**LOC100805839, Fibronectin type III-like domain-containing protein in Glycine max**

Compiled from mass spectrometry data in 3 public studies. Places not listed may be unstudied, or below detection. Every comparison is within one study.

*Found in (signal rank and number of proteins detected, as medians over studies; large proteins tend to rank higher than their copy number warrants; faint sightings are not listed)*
* radicle  #1300 of 3100 (1 study)
* root  #2300 of 5500 (1 study)
* leaf  #3500 of 7200 (1 study)

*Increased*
* roots including hypocotyl of 4-day-old soybean seedlings, cultivar Enrei | flooding (2 days) vs non-flooded, in wild type | 2.6x (n=3)

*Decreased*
* radicles of germinating soybean seeds | 50 mM CaCl2 vs water | 5.1x (n=3)